# Mus musculus Cellular retinoic acid-binding protein 2 (Crabp2)

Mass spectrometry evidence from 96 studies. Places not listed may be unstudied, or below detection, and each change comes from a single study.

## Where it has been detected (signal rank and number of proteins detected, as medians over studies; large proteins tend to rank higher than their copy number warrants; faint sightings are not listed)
head: no. 260 of 5800 (1 study)
anterior presomitic mesoderm: no. 470 of 7500 (1 study)
somites: no. 480 of 7500 (1 study)
posterior presomitic mesoderm: no. 490 of 7400 (1 study)
retinal progenitor cells: no. 520 of 4700 (1 study)
neocortex: no. 690 of 5100 (1 study)
granulosa cells: no. 570 of 3200 (1 study)
tail tendon: no. 500 of 2300 (1 study)
lymph node T cells: no. 1000 of 7000 (1 study)
saliva: no. 660 of 2700 (1 study)
neural stem cells: no. 1000 of 6000 (2 studies, 820 to 1200)
paw skin: no. 1100 of 6900 (2 studies, 970 to 1300)
C2C12 myotubes: no. 1100 of 3700 (2 studies, 710 to 1500)
CD8+ T cells: no. 1500 of 7100 (7 studies, 1200 to 4200)
LM3 cells: no. 1500 of 5800 (1 study)
oocytes: no. 1200 of 3500 (2 studies, 750 to 1600)
embryo head: no. 1700 of 7400 (1 study)
forepaw: no. 930 of 1800 (1 study)
embryo: no. 1800 of 5700 (1 study)
spermatogonia: no. 1600 of 4600 (1 study)
metaphase II oocytes: no. 970 of 1600 (1 study)
cerebrospinal fluid: no. 1100 of 1900 (3 studies, 960 to 1300)
embryonic fibroblasts: no. 1800 of 5700 (12 studies, middle half 1400 to 2600)
1-cell embryo: no. 970 of 1500 (1 study)
lens fiber cells: no. 1200 of 2400 (1 study)
skin: no. 1400 of 2600 (4 studies, 940 to 2600)
2-cell embryo: no. 1200 of 1800 (2 studies, 820 to 1500)
8-cell embryo: no. 1600 of 3400 (2 studies, 790 to 2400)
lung fibroblasts: no. 2300 of 7100 (1 study)
naive CD4+ T cells: no. 1600 of 3100 (1 study)
embryonic cerebral cortex: no. 2300 of 6200 (2 studies, 1700 to 2800)
late 2-cell embryo: no. 2100 of 5200 (2 studies, 1900 to 2300)
circle of Willis: no. 1900 of 4000 (1 study)
Th17 cells: no. 2000 of 4600 (2 studies, 1900 to 2100)
GT1-7 cells: no. 1800 of 3700 (1 study)
C2C12 cells: no. 2400 of 6100 (2 studies, 1600 to 3200)
4-cell embryo: no. 1900 of 3600 (2 studies, 1400 to 2300)
sciatic nerve: no. 2700 of 7000 (3 studies, 2000 to 3500)
morula: no. 2100 of 4300 (2 studies, 1200 to 3000)
Th2 cells: no. 2800 of 7200 (2 studies, 1300 to 4300)
MII oocytes: no. 2400 of 5200 (2 studies, 2100 to 2700)
late 1-cell embryo: no. 2500 of 5200 (2 studies, 2400 to 2600)
tenocytes: no. 2800 of 6200 (1 study)
fibroblasts: no. 3300 of 7900 (1 study)
CD4+ T cells: no. 3100 of 6600 (4 studies, 1800 to 4900)
striatum: no. 3500 of 7800 (1 study)
stomach: no. 3700 of 7700 (3 studies, 2500 to 5000)
cortical astrocytes: no. 3500 of 6500 (1 study)
gastruloids: no. 3400 of 5500 (1 study)
cerebral cortex: no. 4000 of 6800 (1 study)
ovary: no. 4300 of 7900 (1 study)
dorsal root ganglion: no. 4600 of 7900 (3 studies, 3400 to 5200)
brain: no. 5700 of 9700 (2 studies, 4800 to 6600)

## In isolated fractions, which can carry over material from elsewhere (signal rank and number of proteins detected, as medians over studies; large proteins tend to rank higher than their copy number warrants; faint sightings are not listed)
dental epithelium, nucleus: no. 170 of 2000 (1 study)
K7M2 cells, extracellular vesicles: no. 130 of 700 (1 study)
MC3T3-E1 cells, matrix vesicles: no. 290 of 1600 (1 study)

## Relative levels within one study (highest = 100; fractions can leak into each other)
8-cell embryo 100, late 2-cell embryo 100, 4-cell embryo 94, late 1-cell embryo 83, down to blastocyst 45
paw skin 100, sciatic nerve 16, dorsal root ganglion 11
fractions of neural stem cells: cytosol 100, whole 50, nucleus 20

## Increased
Cmtr1 conditional knockout vs control — naive CD4 T cells from mouse lymph nodes, FACS sorted and activated for 20 h on plate-bound anti-CD3 and anti-CD28 — 1.5× (n=4)
anti-IgM + IL-4 (40 h) vs naive — B cells purified from lymph nodes of adult C57BL/6 mice — quantified only in IgM + IL-4 (n=3)
FOXK1 overexpression vs empty vector, both activated with CD3/CD28 for 24 h — primary CD4+ T cells from mice transduced with a Foxk1 vector vs primary CD4+ T cells from mice transduced with an empty vector — 2.9× (n=4)
FOXK1 overexpression vs empty vector, both activated with CD3/CD28 for 48 h — primary CD4+ T cells from mice transduced with a Foxk1 vector vs primary CD4+ T cells from mice transduced with an empty vector — 2.8× (n=4)
CD3/CD28 activation for 24 h vs non-stimulated, empty vector — primary CD4+ T cells from mice transduced with an empty vector — 2.7× (n=4)
CD3/CD28 activation for 48 h vs non-stimulated, empty vector — primary CD4+ T cells from mice transduced with an empty vector — 2.5× (n=4)
CD3/CD28 stimulation for 48 h vs not stimulated, Foxk1 knockout — CD8+ T cells from wild-type mice — quantified only in KO 48 h (n=4)
Usp30 knockout vs wild type, IL-2 maintained — in vitro activated cytotoxic T lymphocytes from mouse, maintained in IL-2 — 4.2× (n=4)
4.5 h anti-CD3 restimulation vs IL-2 only, wild type — in vitro activated cytotoxic T lymphocytes from mouse, maintained in IL-2 — 16× (n=4)
anti-CD3 restimulation (4.5 h) vs IL-2 maintained unstimulated, both untreated — mouse cytotoxic T lymphocytes (CD8+ effector T cells) expanded in culture — 3.1× (n=4)
Yamanaka factor induction (i4F-NES) vs control — cortex of E15.5 mouse embryos — 7.6× (n=4)
24 h of epiblast-like cell induction vs untreated — mouse embryonic stem cells (E14TG2a) differentiated towards epiblast-like cells — 3.4× (n=4)
48 h of epiblast-like cell induction vs untreated — mouse embryonic stem cells (E14TG2a) differentiated towards epiblast-like cells — 14× (n=4)
72 h of epiblast-like cell induction vs untreated — mouse embryonic stem cells (E14TG2a) differentiated towards epiblast-like cells — 9.9× (n=4)
serum/LIF steady state vs 2iL ground state — mouse E14Tg2a embryonic stem cells — quantified only in SL steady state (n=3)
2iL to serum/LIF for 7 days vs 2iL — mouse E14Tg2a embryonic stem cells — quantified only in SL day 7 (n=3)
CHIR99021 only (PD0325901 withdrawn) for 1 day vs 2iL — mouse E14Tg2a embryonic stem cells — 1.8× (n=3)
PD0325901 only (CHIR99021 withdrawn) for 1 day vs 2iL — mouse E14Tg2a embryonic stem cells — 4.7× (n=3)
PD0325901 only (CHIR99021 withdrawn) for 3 days vs 2iL — mouse E14Tg2a embryonic stem cells — 2.8× (n=3)
epiblast-like cells (48 h differentiation) vs naive embryonic stem cells, both wild type — epiblast-like cells differentiated for 48 h from mouse J1 embryonic stem cells vs naive mouse J1 embryonic stem cells cultured in 2i/LIF — 5.6× (n=3)
48 h vs 0 h — mouse embryonic stem cell-derived gastruloids — 3.7× (n=3)
72 h vs 0 h — mouse embryonic stem cell-derived gastruloids — 3.1× (n=3)
96 h vs 0 h — mouse embryonic stem cell-derived gastruloids — 5.9× (n=3)
120 h vs 0 h — mouse embryonic stem cell-derived gastruloids — 25× (n=3)
postnatal day 30 vs postnatal day 1, wild type — whole lenses of postnatal day 30 C57BL/6J mice vs whole lenses of postnatal day 1 C57BL/6J mice — 2.7× (n=3)
day 21 vs day 7 of osteogenic differentiation — matrix vesicles isolated from extracellular matrix of MC3T3-E1 mouse osteoblast cultures — 2.6× (n=3)
14-week-old vs 4-week-old females — paw skin (dermis and epidermis) of C57BL/6J mice — 1.6× (n=4)
spared nerve injury vs sham surgery, 14 days after — sciatic nerve of 4-week-old male mice — 1.5× (n=6)
imiquimod with vehicle gel vs vehicle gel only — back skin of adult mice — 2.5× (n=6)
Stat3 S727 mutant vs wild type — in vitro differentiated Th17 T cells from mouse — 4.4× (n=4)
HDAC1 knockout vs wild type, under classical Th2 polarisation — in vitro polarised CD4+ T cells from spleen and lymph nodes of mice — 2.9× (n=4)
HDAC1 knockout vs wild type, under pathogenic Th2 polarisation — in vitro polarised CD4+ T cells from spleen and lymph nodes of mice — 2.4× (n=3)

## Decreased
rapamycin vs no rapamycin, both with anti-IgM + anti-CD40 + IL-4 — primary B cells from mouse lymph nodes, activated in culture — 8.5× (n=3)
Zbed6 knockout vs wild type — C2C12 mouse myoblast cells — 2.7×
PD184352 (2 uM) vs no inhibitor, both GP33-stimulated for 24 h — CD8 T cells sorted from lymph nodes of P14 TCR-transgenic mice after in vitro peptide stimulation — 6.4× (n=3)
AGN192403 vs vehicle — anti-CD3-activated CD8 T cells from spleens of OT-I/Cas9 mice, expanded in culture — 2.4× (n=3)
cycloheximide vs none, during 4.5 h anti-CD3 restimulation, wild type — in vitro activated cytotoxic T lymphocytes from mouse, maintained in IL-2 — 11× (n=4)
cycloheximide vs none, during 4.5 h anti-CD3 restimulation, Usp30 knockout — in vitro activated cytotoxic T lymphocytes from mouse, maintained in IL-2 — 2.4× (n=4)
doxycycline (4.5 h) vs untreated, both restimulated with anti-CD3 — mouse cytotoxic T lymphocytes (CD8+ effector T cells) expanded in culture — 3.8× (n=4)
oxaliplatin (50 uM, 48 h) vs vehicle — cultured dorsal root ganglion explants of adult wild-type mice — 1.7× (n=4)
oxaliplatin (25 uM, 48 h) vs vehicle — cultured dorsal root ganglion explants of adult wild-type mice — 1.8× (n=4)
postnatal day 1 vs embryonic day 15.5, wild type — whole lenses of postnatal day 1 C57BL/6J mice vs whole lenses of embryonic day 15.5 C57BL/6J mice — 2× (n=3)
450 mOsm/l medium vs 350 mOsm/l control, both at 37 °C — quiescent primary lung fibroblasts from mice, grown to confluence in culture — 1.6× (n=2)
32 °C vs 37 °C, both in 350 mOsm/l medium — quiescent primary lung fibroblasts from mice, grown to confluence in culture — 2.2× (n=2)
tirapazamine-resistant subline (kept in 5 µM tirapazamine) vs parental line — mouse MH22a hepatoma cells — 1.8× (n=3)
E15.5 vs E14 — neocortex lysate of CD-1 mice — 4.1× (n=3)
Mettl9 knockout vs wild type — neural stem cells differentiated in culture from mouse E14 embryonic stem cells — 1.5× (n=3)
10% vs 1% fetal calf serum (48 h) — mouse NIH 3T3 fibroblasts — 2.2× (n=3)
postnatal day 10 vs day 5 — oocytes isolated from mouse ovaries — 2.3× (n=6)
14-week-old vs 4-week-old females — sciatic nerve of C57BL/6J mice — 1.9× (n=3)

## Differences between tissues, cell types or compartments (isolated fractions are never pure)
BFP-positive vs reporter-negative cells — FACS-sorted cells from mouse embryonic stem cell-derived gastruloids — 5.7× lower (n=3)
GFP-positive vs reporter-negative cells — FACS-sorted cells from mouse embryonic stem cell-derived gastruloids — 1.9× lower (n=3)
RFP-positive vs reporter-negative cells — FACS-sorted cells from mouse embryonic stem cell-derived gastruloids — 27× lower (n=3)
nucleus vs cytosol — mouse neural stem cells — 3.8× lower (n=4)